== Protein composition of non-failing human left ventricle (1 to 442 of 1768) ==

Left ventricular tissue from adult organ donors whose hearts were not failing was freeze-dried and extracted in a single procedure that also yields metabolites and lipids. The remaining protein pellet was digested and measured by short-gradient label-free DIA-PASEF mass spectrometry. These hearts served as the reference group in a study of Barth syndrome cardiomyopathy.

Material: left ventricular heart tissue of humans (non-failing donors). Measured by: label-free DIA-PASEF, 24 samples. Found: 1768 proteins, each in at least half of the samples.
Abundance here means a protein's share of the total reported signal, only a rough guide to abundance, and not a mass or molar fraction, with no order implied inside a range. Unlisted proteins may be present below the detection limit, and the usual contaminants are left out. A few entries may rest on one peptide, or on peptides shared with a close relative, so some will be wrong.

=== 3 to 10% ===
Actin, aortic smooth muscle (ACTA2/ACTG2/ACTC1/…) [P62736]; Myoglobin (MB) [P02144]; Tropomyosin alpha-1 chain (TPM1) [P09493].

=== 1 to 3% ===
Actin, cytoplasmic 1 (ACTB/ACTA2/ACTG1/…) [P60709]; ATP synthase F(1) complex subunit beta, mitochondrial (ATP5F1B) [P06576]; Creatine kinase M-type (CKM/CKB) [P06732]; Glyceraldehyde-3-phosphate dehydrogenase (GAPDH) [P04406]; Hemoglobin subunit delta (HBD/HBB) [P02042]; Myosin light chain 1/3, skeletal muscle isoform (MYL1/MYL3) [P05976]; Myosin light chain 3 (MYL3/MYL4) [P08590]; Myosin light polypeptide 6 (MYL6) [P60660]; Tropomyosin beta chain (TPM2/TPM1) [P07951]; Tropomyosin alpha-3 chain (TPM3) [P06753].

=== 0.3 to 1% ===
Medium-chain specific acyl-CoA dehydrogenase, mitochondrial (ACADM) [P11310]; Alpha-actinin-4 (ACTN4/ACTN1/ACTN2/…) [O43707]; Adenylate kinase isoenzyme 1 (AK1) [P00568]; Albumin (ALB) [P02768]; ATP synthase F(1) complex subunit alpha, mitochondrial (ATP5F1A) [P25705]; ATP synthase F(1) complex subunit delta, mitochondrial (ATP5F1D) [P30049]; ATP synthase F(0) complex subunit g, mitochondrial (ATP5MG) [O75964]; ATP synthase peripheral stalk subunit OSCP, mitochondrial (ATP5PO) [P48047]; Cytochrome c oxidase subunit 5B, mitochondrial (COX5B) [P10606]; Citrate synthase, mitochondrial (CS) [O75390]; Electron transfer flavoprotein subunit beta (ETFB) [P38117]; Fatty acid-binding protein, heart (FABP3) [P05413]; Four and a half LIM domains protein 1 (FHL1) [Q13642]; Aspartate aminotransferase, mitochondrial (GOT2) [P00505]; Histone H1.4 (H1-4/H1-3/H1-2) [P10412]; Histone H4 (H4C1) [P62805]; Hemoglobin subunit alpha (HBA1) [P69905]; Heat shock 70 kDa protein 1A (HSPA1A/HSPA1B/HSPA5/…) [P0DMV8]; Heat shock protein beta-1 (HSPB1) [P04792]; 10 kDa heat shock protein, mitochondrial (HSPE1) [P61604]; L-lactate dehydrogenase A chain (LDHA/LDHB/LDHC/…) [P00338]; L-lactate dehydrogenase B chain (LDHB) [P07195].
Malate dehydrogenase, cytoplasmic (MDH1) [P40925]; Malate dehydrogenase, mitochondrial (MDH2) [P40926]; Cytochrome c oxidase subunit 2 (MT-CO2) [P00403]; NADH dehydrogenase [ubiquinone] 1 alpha subcomplex subunit 2 (NDUFA2) [O43678]; NADH dehydrogenase [ubiquinone] flavoprotein 2, mitochondrial (NDUFV2) [P19404]; PDZ and LIM domain protein 1 (PDLIM1) [O00151]; Phosphoglycerate mutase 2 (PGAM2/PGAM1) [P15259]; Peptidyl-prolyl cis-trans isomerase A (PPIA) [P62937]; Thioredoxin-dependent peroxide reductase, mitochondrial (PRDX3) [P30048]; Alpha-1-antitrypsin (SERPINA1) [P01009]; ADP/ATP translocase 1 (SLC25A4/SLC25A6) [P12235]; Troponin I, cardiac muscle (TNNI3) [P19429]; Triosephosphate isomerase (TPI1) [P60174]; Polyubiquitin-B (UBB/UBC/RPS27A/…) [P0CG47]; Cytochrome b-c1 complex subunit 7 (UQCRB) [P14927]; Cytochrome b-c1 complex subunit Rieske, mitochondrial (UQCRFS1/UQCRFS1P1) [P47985]; Vimentin (VIM/DES) [P08670].

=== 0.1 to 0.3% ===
Acetyl-CoA acetyltransferase, mitochondrial (ACAT1) [P24752]; Aconitate hydratase, mitochondrial (ACO2) [Q99798]; Acetyl-coenzyme A synthetase 2-like, mitochondrial (ACSS1) [Q9NUB1]; Alpha-actinin-1 (ACTN1/ACTN2) [P12814]; Alpha-actinin-3 (ACTN3) [Q08043]; Adenosylhomocysteinase (AHCY) [P23526]; Adenylate kinase 4, mitochondrial (AK4) [P27144]; Fructose-bisphosphate aldolase A (ALDOA) [P04075]; Putative annexin A2-like protein (ANXA2P2/ANXA2) [A6NMY6]; Annexin A5 (ANXA5) [P08758]; Apolipoprotein A-I (APOA1) [P02647]; ATP synthase F(1) complex subunit gamma, mitochondrial (ATP5F1C) [P36542]; ATP synthase F(0) complex subunit e, mitochondrial (ATP5ME) [P56385]; ATP synthase peripheral stalk subunit b, mitochondrial (ATP5PB) [P24539]; ATP synthase peripheral stalk subunit d, mitochondrial (ATP5PD) [O75947]; Basigin (BSG) [P35613]; Calmodulin-1 (CALM1/CALM2/CALM3) [P0DP23]; Caveolin-1 (CAV1) [Q03135]; Caveolae-associated protein 1 (CAVIN1) [Q6NZI2]; Cadherin-13 (CDH13) [P55290].
Cofilin-1 (CFL1/CFL2) [P23528]; MICOS complex subunit MIC19 (CHCHD3) [Q9NX63]; Creatine kinase B-type (CKB) [P12277]; Creatine kinase U-type, mitochondrial (CKMT1A/CKMT2) [P12532]; Creatine kinase S-type, mitochondrial (CKMT2) [P17540]; Cytochrome c oxidase subunit 4 isoform 1, mitochondrial (COX4I1) [P13073]; Cytochrome c oxidase subunit 6B1 (COX6B1) [P14854]; Cysteine-rich protein 2 (CRIP2) [P52943]; Cystatin-B (CSTB) [P04080]; Cathepsin D (CTSD) [P07339]; Cytochrome c1, heme protein, mitochondrial (CYC1) [P08574]; Cytochrome c (CYCS) [P99999]; 2,4-dienoyl-CoA reductase [(3E)-enoyl-CoA-producing], mitochondrial (DECR1) [Q16698]; Desmin (DES) [P17661]; Dihydrolipoyllysine-residue succinyltransferase component of 2-oxoglutarate dehydrogenase complex, mitochondrial (DLST) [P36957]; Delta(3,5)-Delta(2,4)-dienoyl-CoA isomerase, mitochondrial (ECH1) [Q13011]; Enoyl-CoA hydratase, mitochondrial (ECHS1) [P30084]; Alpha-enolase (ENO1/ENO2/ENO3) [P06733]; Beta-enolase (ENO3) [P13929]; Electron transfer flavoprotein subunit alpha, mitochondrial (ETFA) [P13804].
Ezrin (EZR/MSN/RDX) [P15311]; Fatty acid-binding protein 5 (FABP5) [Q01469]; Fumarate hydratase, mitochondrial (FH) [P07954]; Filamin-C (FLNC) [Q14315]; Intron Large complex component GCFC2 (GCFC2) [P16383]; Golgin subfamily A member 2 (GOLGA2) [Q08379]; Aspartate aminotransferase, cytoplasmic (GOT1) [P17174]; Glutathione S-transferase P (GSTP1) [P09211]; Histone H1.5 (H1-5) [P16401]; Histone H2B type 1-K (H2BC12/H2BC11/H2BC17/…) [O60814]; Hydroxyacyl-coenzyme A dehydrogenase, mitochondrial (HADH) [Q16836]; Trifunctional enzyme subunit beta, mitochondrial (HADHB) [P55084]; Heterogeneous nuclear ribonucleoproteins A2/B1 (HNRNPA2B1) [P22626]; Sarcoplasmic reticulum histidine-rich calcium-binding protein (HRC) [P23327]; Heat shock cognate 71 kDa protein (HSPA8) [P11142]; Stress-70 protein, mitochondrial (HSPA9) [P38646]; 60 kDa heat shock protein, mitochondrial (HSPD1) [P10809]; Isocitrate dehydrogenase [NADP], mitochondrial (IDH2) [P48735]; Isocitrate dehydrogenase [NAD] subunit alpha, mitochondrial (IDH3A) [P50213]; Immunoglobulin heavy constant gamma 1 (IGHG1) [P01857].
Immunoglobulin heavy constant gamma 2 (IGHG2/IGHG3/IGHG4) [P01859]; Immunoglobulin lambda constant 1 (IGLC1/IGLC2/IGLC3/…) [P0CG04]; LIM domain-binding protein 3 (LDB3) [O75112]; Prelamin-A/C (LMNA) [P02545]; Lumican (LUM) [P51884]; Myosin light chain 6B (MYL6B/MYL6) [P14649]; NADH dehydrogenase [ubiquinone] 1 alpha subcomplex subunit 13 (NDUFA13) [Q9P0J0]; Cytochrome c oxidase subunit NDUFA4 (NDUFA4) [O00483]; NADH dehydrogenase [ubiquinone] 1 alpha subcomplex subunit 7 (NDUFA7) [O95182]; Acyl carrier protein, mitochondrial (NDUFAB1) [O14561]; NADH dehydrogenase [ubiquinone] 1 beta subcomplex subunit 1 (NDUFB1) [O75438]; NADH dehydrogenase [ubiquinone] 1 beta subcomplex subunit 10 (NDUFB10) [O96000]; NADH dehydrogenase [ubiquinone] 1 beta subcomplex subunit 4 (NDUFB4) [O95168]; NADH dehydrogenase [ubiquinone] iron-sulfur protein 3, mitochondrial (NDUFS3) [O75489]; Endoplasmic reticulum protein SC65 (P3H4) [Q92791]; Parkinson disease protein 7 (PARK7) [Q99497]; Poly(rC)-binding protein 1 (PCBP1) [Q15365]; PDZ and LIM domain protein 5 (PDLIM5) [Q96HC4]; Phosphatidylethanolamine-binding protein 1 (PEBP1) [P30086]; Profilin-1 (PFN1) [P07737].
Phosphoglycerate kinase 1 (PGK1) [P00558]; Prohibitin 1 (PHB1) [P35232]; Pyruvate kinase PKM (PKM) [P14618]; POTE ankyrin domain family member F (POTEF) [A5A3E0]; Peroxiredoxin-1 (PRDX1) [Q06830]; Peroxiredoxin-5, mitochondrial (PRDX5) [P30044]; Peroxiredoxin-6 (PRDX6) [P30041]; Prosaposin (PSAP) [P07602]; Ras-related protein Rab-3D (RAB3D/RAB3A/RAB3B/…) [O95716]; Protein S100-A1 (S100A1) [P23297]; Protein S100-A10 (S100A10) [P60903]; Succinate dehydrogenase [ubiquinone] iron-sulfur subunit, mitochondrial (SDHB) [P21912]; Alpha-1-antichymotrypsin (SERPINA3) [P01011]; Solute carrier family 25 member 3 (SLC25A3) [Q00325]; ADP/ATP translocase 2 (SLC25A5/SLC25A4/SLC25A6/…) [P05141]; Superoxide dismutase [Cu-Zn] (SOD1) [P00441]; Superoxide dismutase [Mn], mitochondrial (SOD2) [P04179]; Sorbin and SH3 domain-containing protein 2 (SORBS2) [O94875]; Spermatogenesis-associated protein 16 (SPATA16) [Q9BXB7]; Spectrin alpha chain, non-erythrocytic 1 (SPTAN1) [Q13813].
Transgelin (TAGLN) [Q01995]; Serotransferrin (TF) [P02787]; Tropomodulin-1 (TMOD1) [P28289]; Tropomyosin alpha-4 chain (TPM4) [P67936]; Tubulin alpha chain-like 3 (TUBAL3/TUBA1B/TUBA4A/…) [A6NHL2]; Tubulin beta-4A chain (TUBB4A/TUBB/TUBB4B/…) [P04350]; Tubulin beta-4B chain (TUBB4B) [P68371]; Tubulin beta 8B (TUBB8B/TUBB4A/TUBB/…) [A6NNZ2]; Thioredoxin (TXN) [P10599]; Ubiquitin-like modifier-activating enzyme 1 (UBA1) [P22314]; Cytochrome b-c1 complex subunit 2, mitochondrial (UQCRC2) [P22695]; Vinculin (VCL) [P18206]; Non-selective voltage-gated ion channel VDAC1 (VDAC1) [P21796]; Non-selective voltage-gated ion channel VDAC2 (VDAC2) [P45880]; 14-3-3 protein epsilon (YWHAE) [P62258]; 14-3-3 protein theta (YWHAQ/YWHAB/SFN/…) [P27348].

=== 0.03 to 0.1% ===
Mth938 domain-containing protein (AAMDC) [Q9H7C9]; Actin-binding LIM protein 1 (ABLIM1) [O14639]; 3-ketoacyl-CoA thiolase, mitochondrial (ACAA2) [P42765]; Very long-chain specific acyl-CoA dehydrogenase, mitochondrial (ACADVL) [P49748]; Angiotensin-converting enzyme 2 (ACE2) [Q9BYF1]; Beta-actin-like protein 2 (ACTBL2) [Q562R1]; Mitochondrial inner membrane m-AAA protease component AFG3L2 (AFG3L2) [Q9Y4W6]; Neuroblast differentiation-associated protein AHNAK (AHNAK) [Q09666]; Adenylate kinase 2, mitochondrial (AK2) [P54819]; GTP:AMP phosphotransferase AK3, mitochondrial (AK3) [Q9UIJ7]; Aldo-keto reductase family 1 member A1 (AKR1A1) [P14550]; Aldo-keto reductase family 1 member B1 (AKR1B1) [P15121]; Aflatoxin B1 aldehyde reductase member 2 (AKR7A2) [O43488]; Aldehyde dehydrogenase, mitochondrial (ALDH2) [P05091]; Delta-1-pyrroline-5-carboxylate dehydrogenase, mitochondrial (ALDH4A1) [P30038]; Fructose-bisphosphate aldolase C (ALDOC) [P09972]; Annexin A11 (ANXA11) [P50995]; Annexin A3 (ANXA3) [P12429]; Annexin A6 (ANXA6) [P08133]; MICOS complex subunit MIC26 (APOO) [Q9BUR5]; ADP-ribosylation factor 4 (ARF4) [P18085]; Rho GDP-dissociation inhibitor 1 (ARHGDIA) [P52565]; Rho guanine nucleotide exchange factor 26 (ARHGEF26) [Q96DR7]; PRA1 family protein 3 (ARL6IP5) [O75915]; Actin-related protein 2/3 complex subunit 4 (ARPC4) [P59998]; Acid ceramidase (ASAH1) [Q13510]; Sodium/potassium-transporting ATPase subunit beta-1 (ATP1B1) [P05026]; ATP synthase F(0) complex subunit f, mitochondrial (ATP5MF) [P56134]; ATP synthase F(0) complex subunit k, mitochondrial (ATP5MK) [Q96IX5].
ATP synthase peripheral stalk subunit F6, mitochondrial (ATP5PF) [P18859]; Methylglutaconyl-CoA hydratase, mitochondrial (AUH) [Q13825]; Flavin reductase (NADPH) (BLVRB) [P30043]; BMP-2-inducible protein kinase (BMP2K) [Q9NSY1]; Complement component 1 Q subcomponent-binding protein, mitochondrial (C1QBP) [Q07021]; Complement C3 (C3) [P01024]; Calreticulin (CALR) [P27797]; Calumenin (CALU) [O43852]; Calnexin (CANX) [P27824]; Calpain small subunit 1 (CAPNS1) [P04632]; F-actin-capping protein subunit alpha-2 (CAPZA2/CAPZA1) [P47755]; F-actin-capping protein subunit beta (CAPZB) [P47756]; Calpastatin (CAST) [P20810]; Caveolae-associated protein 2 (CAVIN2) [O95810]; T-complex protein 1 subunit theta (CCT8) [P50990]; Hsp90 co-chaperone Cdc37 (CDC37) [Q16543]; Cadherin-2 (CDH2/CDH4) [P19022]; Centrosomal protein of 192 kDa (CEP192) [Q8TEP8]; Cofilin-2 (CFL2) [Q9Y281]; Coiled-coil-helix-coiled-coil-helix domain-containing protein 10, mitochondrial (CHCHD10) [Q8WYQ3]; Clathrin light chain B (CLTB) [P09497]; Clusterin (CLU) [P10909]; Cytochrome c oxidase assembly factor 3 homolog, mitochondrial (COA3) [Q9Y2R0]; Collagen alpha-2(VI) chain (COL6A2) [P12110]; Atypical kinase COQ8A, mitochondrial (COQ8A) [Q8NI60]; Cytochrome c oxidase subunit 5A, mitochondrial (COX5A) [P20674]; Cytochrome c oxidase subunit 7A2, mitochondrial (COX7A2) [P14406]; Crk-like protein (CRKL) [P46109]; Dihydropyrimidinase-related protein 1 (CRMP1/DPYSL2) [Q14194].
Ketimine reductase mu-crystallin (CRYM) [Q14894]; Quinone oxidoreductase (CRYZ) [Q08257]; Catenin alpha-1 (CTNNA1) [P35221]; Cathepsin B (CTSB) [P07858]; Protein CutA (CUTA) [O60888]; Dystroglycan 1 (DAG1) [Q14118]; Acyl-CoA-binding protein (DBI) [P07108]; L-xylulose reductase (DCXR) [Q7Z4W1]; D-dopachrome decarboxylase (DDT/DDTL) [P30046]; Probable ATP-dependent RNA helicase DDX17 (DDX17) [Q92841]; Diablo IAP-binding mitochondrial protein (DIABLO) [Q9NR28]; Dihydrolipoyl dehydrogenase, mitochondrial (DLD) [P09622]; Destrin (DSTN) [P60981]; Dual specificity protein phosphatase 3 (DUSP3) [P51452]; Enoyl-CoA delta isomerase 1, mitochondrial (ECI1) [P42126]; Enoyl-CoA delta isomerase 2 (ECI2) [O75521]; Elongation factor 1-alpha 2 (EEF1A2) [Q05639]; Elongation factor 1-delta (EEF1D) [P29692]; EH domain-containing protein 1 (EHD1/EHD3/EHD2) [Q9H4M9]; EH domain-containing protein 2 (EHD2) [Q9NZN4]; EH domain-containing protein 4 (EHD4) [Q9H223]; Eukaryotic initiation factor 4A-I (EIF4A1/EIF4A2) [P60842]; Eukaryotic translation initiation factor 5A-1 (EIF5A/EIF5A2/EIF5AL1) [P63241]; Gamma-enolase (ENO2) [P09104]; Mammalian ependymin-related protein 1 (EPDR1) [Q9UM22]; Endoplasmic reticulum resident protein 29 (ERP29) [P30040]; Electron transfer flavoprotein-ubiquinone oxidoreductase, mitochondrial (ETFDH) [Q16134]; Four and a half LIM domains protein 2 (FHL2) [Q14192]; Mitochondrial fission 1 protein (FIS1) [Q9Y3D6].
Peptidyl-prolyl cis-trans isomerase FKBP2 (FKBP2) [P26885]; Ferritin heavy chain (FTH1) [P02794]; FUN14 domain-containing protein 2 (FUNDC2) [Q9BWH2]; Frataxin, mitochondrial (FXN) [Q16595]; Glutamine amidotransferase-like class 1 domain-containing protein 3, mitochondrial (GATD3) [P0DPI2]; Glycine cleavage system H protein, mitochondrial (GCSH) [P23434]; Lactoylglutathione lyase (GLO1) [Q04760]; Glutaredoxin-1 (GLRX) [P35754]; Glutamate dehydrogenase 1, mitochondrial (GLUD1/GLUD2) [P00367]; Glycerol-3-phosphate dehydrogenase 1-like protein (GPD1L) [Q8N335]; Glucose-6-phosphate isomerase (GPI) [P06744]; Glutathione peroxidase 3 (GPX3) [P22352]; Gelsolin (GSN) [P06396]; Glutathione S-transferase kappa 1 (GSTK1) [Q9Y2Q3]; Glutathione S-transferase Mu 1 (GSTM1/GSTM2/GSTM4) [P09488]; Glutathione S-transferase omega-1 (GSTO1) [P78417]; Glycogenin-1 (GYG1) [P46976]; Histone H2A type 1-B/E (H2AC4/H2AC11/H2AC7/…) [P04908]; Histone H2B type 1-J (H2BC11/H2BC17/H2BC3/…) [P06899]; Trifunctional enzyme subunit alpha, mitochondrial (HADHA) [P40939]; Heme-binding protein 2 (HEBP2) [Q9Y5Z4]; 3-hydroxyisobutyrate dehydrogenase, mitochondrial (HIBADH) [P31937]; Hexokinase-1 (HK1) [P19367]; High mobility group protein B1 (HMGB1/HMGB1P1) [P09429]; Heterogeneous nuclear ribonucleoprotein A1 (HNRNPA1/HNRNPA1L2) [P09651]; Heterogeneous nuclear ribonucleoprotein A3 (HNRNPA3) [P51991]; Heterogeneous nuclear ribonucleoprotein K (HNRNPK) [P61978]; Heterogeneous nuclear ribonucleoprotein M (HNRNPM) [P52272]; Heat shock protein HSP 90-alpha (HSP90AA1/HSP90AB1/HSP90AA2P/…) [P07900].
Heat shock protein HSP 90-beta (HSP90AB1) [P08238]; Endoplasmin (HSP90B1) [P14625]; Endoplasmic reticulum chaperone BiP (HSPA5) [P11021]; Heat shock 70 kDa protein 6 (HSPA6) [P17066]; Heat shock protein beta-7 (HSPB7) [Q9UBY9]; Heat shock protein beta-8 (HSPB8) [Q9UJY1]; Intraflagellar transport protein 70B (IFT70B) [Q8N4P2]; Immunoglobulin kappa constant (IGKC) [P01834]; MICOS complex subunit MIC60 (IMMT) [Q16891]; Integrin beta-1 (ITGB1) [P05556]; Junction plakoglobin (JUP) [P14923]; Keratin, type I cytoskeletal 19 (KRT19/KRT13) [P08727]; Mitochondrial proton/calcium exchanger protein (LETM1) [O95202]; Galectin-1 (LGALS1) [P09382]; Galectin-3 (LGALS3) [P17931]; Leucine-rich alpha-2-glycoprotein (LRG1) [P02750]; U6 snRNA-associated Sm-like protein LSm6 (LSM6) [P62312]; Acyl-protein thioesterase 1 (LYPLA1) [O75608]; Microtubule-associated protein 4 (MAP4) [P27816]; Macrophage migration inhibitory factor (MIF) [P14174]; Protein MIX23 (MIX23) [Q4VC31]; Large ribosomal subunit protein bL12m (MRPL12) [P52815]; Large ribosomal subunit protein mL49 (MRPL49) [Q13405]; Moesin (MSN) [P26038]; Methionine-R-sulfoxide reductase B2, mitochondrial (MSRB2) [Q9Y3D2]; ATP synthase F(0) complex subunit a (MT-ATP6) [P00846]; Myosin regulatory light chain 12B (MYL12B/MYL12A) [O14950]; NADH dehydrogenase [ubiquinone] 1 alpha subcomplex subunit 10, mitochondrial (NDUFA10) [O95299]; NADH dehydrogenase [ubiquinone] 1 alpha subcomplex subunit 12 (NDUFA12) [Q9UI09].
NADH dehydrogenase [ubiquinone] 1 alpha subcomplex subunit 5 (NDUFA5) [Q16718]; NADH dehydrogenase [ubiquinone] 1 alpha subcomplex subunit 6 (NDUFA6) [P56556]; NADH dehydrogenase [ubiquinone] 1 alpha subcomplex subunit 9, mitochondrial (NDUFA9) [Q16795]; NADH dehydrogenase [ubiquinone] 1 beta subcomplex subunit 11, mitochondrial (NDUFB11) [Q9NX14]; NADH dehydrogenase [ubiquinone] 1 beta subcomplex subunit 3 (NDUFB3) [O43676]; NADH dehydrogenase [ubiquinone] 1 beta subcomplex subunit 5, mitochondrial (NDUFB5) [O43674]; NADH dehydrogenase [ubiquinone] 1 beta subcomplex subunit 6 (NDUFB6) [O95139]; NADH dehydrogenase [ubiquinone] 1 beta subcomplex subunit 7 (NDUFB7) [P17568]; NADH dehydrogenase [ubiquinone] 1 beta subcomplex subunit 8, mitochondrial (NDUFB8) [O95169]; NADH dehydrogenase [ubiquinone] 1 beta subcomplex subunit 9 (NDUFB9) [Q9Y6M9]; NADH dehydrogenase [ubiquinone] 1 subunit C1, mitochondrial (NDUFC1) [O43677]; NADH-ubiquinone oxidoreductase 75 kDa subunit, mitochondrial (NDUFS1) [P28331]; NADH dehydrogenase [ubiquinone] iron-sulfur protein 2, mitochondrial (NDUFS2) [O75306]; NADH dehydrogenase [ubiquinone] iron-sulfur protein 4, mitochondrial (NDUFS4) [O43181]; NADH dehydrogenase [ubiquinone] iron-sulfur protein 5 (NDUFS5) [O43920]; NADH dehydrogenase [ubiquinone] iron-sulfur protein 6, mitochondrial (NDUFS6) [O75380]; NADH dehydrogenase [ubiquinone] iron-sulfur protein 8, mitochondrial (NDUFS8) [O00217]; NADH dehydrogenase [ubiquinone] flavoprotein 1, mitochondrial (NDUFV1) [P49821]; Nexilin (NEXN) [Q0ZGT2]; NFU1 iron-sulfur cluster scaffold homolog, mitochondrial (NFU1) [Q9UMS0]; Protein NipSnap homolog 2 (NIPSNAP2) [O75323]; Nucleoside diphosphate kinase A (NME1) [P15531]; Nucleoside diphosphate kinase B (NME2/NME2P1) [P22392]; NAD(P) transhydrogenase, mitochondrial (NNT) [Q13423]; Succinyl-CoA:3-ketoacid coenzyme A transferase 1, mitochondrial (OXCT1/OXCT2) [P55809]; Protein disulfide-isomerase (P4HB) [P07237]; Polyadenylate-binding protein 4 (PABPC4) [Q13310]; Protein kinase C and casein kinase substrate in neurons protein 3 (PACSIN3) [Q9UKS6]; Palmdelphin (PALMD) [Q9NP74].
Pterin-4-alpha-carbinolamine dehydratase 2 (PCBD2) [Q9H0N5]; Poly(rC)-binding protein 2 (PCBP2) [Q15366]; Protein-L-isoaspartate(D-aspartate) O-methyltransferase (PCMT1) [P22061]; 28 kDa heat- and acid-stable phosphoprotein (PDAP1) [Q13442]; Pyruvate dehydrogenase E1 component subunit alpha, somatic form, mitochondrial (PDHA1/PDHA2) [P08559]; Pyruvate dehydrogenase E1 component subunit beta, mitochondrial (PDHB) [P11177]; Pyruvate dehydrogenase protein X component, mitochondrial (PDHX) [O00330]; Protein disulfide-isomerase A3 (PDIA3) [P30101]; ATP-dependent 6-phosphofructokinase, muscle type (PFKM) [P08237]; Phosphoglycerate mutase 1 (PGAM1) [P18669]; Phosphoglucomutase-1 (PGM1) [P36871]; Phosphoglucomutase-like protein 5 (PGM5) [Q15124]; Plakophilin-2 (PKP2) [Q99959]; Peptidyl-prolyl cis-trans isomerase B (PPIB) [P23284]; Protein phosphatase 1 regulatory subunit 12B (PPP1R12B) [O60237]; Protein phosphatase 1 regulatory subunit 7 (PPP1R7) [Q15435]; Serine/threonine-protein phosphatase 2A 65 kDa regulatory subunit A alpha isoform (PPP2R1A) [P30153]; Peroxiredoxin-2 (PRDX2) [P32119]; cAMP-dependent protein kinase type II-alpha regulatory subunit (PRKAR2A) [P13861]; Proteasome subunit alpha type-3 (PSMA3) [P25788]; Proteasome subunit alpha type-7 (PSMA7) [O14818]; Proteasome subunit beta type-2 (PSMB2) [P49721]; 26S proteasome non-ATPase regulatory subunit 4 (PSMD4/PIPSL) [P55036]; Proteasome activator complex subunit 1 (PSME1) [Q06323]; Parathymosin (PTMS) [P20962]; Glycogen phosphorylase, brain form (PYGB) [P11216]; Glycogen phosphorylase, liver form (PYGL/PYGB/PYGM) [P06737]; Dihydropteridine reductase (QDPR) [P09417]; Ras-related protein Rab-35 (RAB35) [Q15286].
Ras-related protein Rab-5A (RAB5A/RAB5C/RAB5B) [P20339]; Ras-related protein Rab-6A (RAB6A) [P20340]; Receptor expression-enhancing protein 5 (REEP5) [Q00765]; Large ribosomal subunit protein eL13 (RPL13) [P26373]; Large ribosomal subunit protein eL14 (RPL14) [P50914]; Large ribosomal subunit protein uL22 (RPL17) [P18621]; Large ribosomal subunit protein eL22 (RPL22) [P35268]; Large ribosomal subunit protein uL24 (RPL26/RPL26L1) [P61254]; Large ribosomal subunit protein eL30 (RPL30) [P62888]; Large ribosomal subunit protein uL29 (RPL35) [P42766]; Large ribosomal subunit protein eL6 (RPL6) [Q02878]; Large ribosomal subunit protein P1 (RPLP1) [P05386]; Large ribosomal subunit protein P2 (RPLP2) [P05387]; Small ribosomal subunit protein uS13 (RPS18) [P62269]; Small ribosomal subunit protein eS19 (RPS19) [P39019]; Small ribosomal subunit protein eS25 (RPS25) [P62851]; Small ribosomal subunit protein uS2 (RPSA/RPSA2) [P08865]; Reticulon-4 (RTN4) [Q9NQC3]; Protein S100-A13 (S100A13) [Q99584]; Protein S100-A4 (S100A4) [P26447]; Protein S100-A8 (S100A8) [P05109]; Small COPII coat GTPase SAR1A (SAR1A/SAR1B) [Q9NR31]; Serpin B6 (SERPINB6) [P35237]; Plasma protease C1 inhibitor (SERPING1) [P05155]; Protein SETSIP (SETSIP/SET) [P0DME0]; SRA stem-loop-interacting RNA-binding protein, mitochondrial (SLIRP) [Q9GZT3]; Sarcolemmal membrane-associated protein (SLMAP) [Q14BN4]; Suppressor of cytokine signaling 2 (SOCS2) [O14508]; Sorbin and SH3 domain-containing protein 1 (SORBS1) [Q9BX66].
Spectrin beta chain, non-erythrocytic 1 (SPTBN1) [Q01082]; Proto-oncogene tyrosine-protein kinase Src (SRC) [P12931]; Sorcin (SRI) [P30626]; Serine/arginine-rich splicing factor 3 (SRSF3) [P84103]; Serine/arginine-rich splicing factor 7 (SRSF7) [Q16629]; Single-stranded DNA-binding protein, mitochondrial (SSBP1) [Q04837]; Hsc70-interacting protein (ST13/ST13P4) [P50502]; Stress-induced-phosphoprotein 1 (STIP1) [P31948]; Syntaxin-7 (STX7) [O15400]; Succinate--CoA ligase [GDP-forming] subunit beta, mitochondrial (SUCLG2) [Q96I99]; Synemin (SYNM) [O15061]; Transgelin-2 (TAGLN2) [P37802]; Transcription factor A, mitochondrial (TFAM) [Q00059]; Mitochondrial import inner membrane translocase subunit Tim13 (TIMM13) [Q9Y5L4]; Talin-1 (TLN1) [Q9Y490]; Tumor protein D54 (TPD52L2) [O43399]; Heat shock protein 75 kDa, mitochondrial (TRAP1) [Q12931]; Tripartite motif-containing protein 29 (TRIM29) [Q14134]; Tubulin alpha-3C chain (TUBA3C/TUBA3D/TUBA1B/…) [P0DPH7]; Tubulin alpha-4A chain (TUBA4A) [P68366]; Tubulin beta chain (TUBB/TUBB3/TUBB2A/…) [P07437]; Elongation factor Tu, mitochondrial (TUFM) [P49411]; Ubiquitin-conjugating enzyme E2 L3 (UBE2L3/UBE2L5) [P68036]; Ubiquitin-conjugating enzyme E2 N (UBE2N) [P61088]; Ubiquitin-conjugating enzyme E2 variant 1 (UBE2V1/UBE2V2) [Q13404]; Ubiquitin-fold modifier 1 (UFM1) [P61960]; Cytochrome b-c1 complex subunit 1, mitochondrial (UQCRC1) [P31930]; Cytochrome b-c1 complex subunit 6, mitochondrial (UQCRH) [P07919]; Ubiquitin carboxyl-terminal hydrolase 14 (USP14) [P54578].
Vesicle-associated membrane protein-associated protein A (VAPA) [Q9P0L0]; Transitional endoplasmic reticulum ATPase (VCP) [P55072]; Non-selective voltage-gated ion channel VDAC3 (VDAC3) [Q9Y277]; 14-3-3 protein beta/alpha (YWHAB) [P31946]; 14-3-3 protein gamma (YWHAG) [P61981]; 14-3-3 protein zeta/delta (YWHAZ) [P63104].

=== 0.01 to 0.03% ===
Annexin A1 (ANXA1) [P04083]; Actin-related protein 2/3 complex subunit 5-like protein (ARPC5L) [Q9BPX5]; D-beta-hydroxybutyrate dehydrogenase, mitochondrial (BDH1) [Q02338]; Filamin-A (FLNA) [P21333]; (3R)-3-hydroxyacyl-CoA dehydrogenase (HSD17B8) [Q92506]; Isocitrate dehydrogenase [NAD] subunit gamma, mitochondrial (IDH3G) [P51553]; Succinate dehydrogenase [ubiquinone] flavoprotein subunit, mitochondrial (SDHA) [P31040].

Sarcomeric proteins (tropomyosins, cardiac and smooth-muscle actins, myosin light chains, cardiac troponin I) and myoglobin lead the list, followed by creatine kinase M-type, glycolytic enzymes and many respiratory chain and ATP synthase subunits, as expected for oxidative cardiac muscle. Hemoglobin, albumin and alpha-1-antitrypsin come from blood retained in the tissue.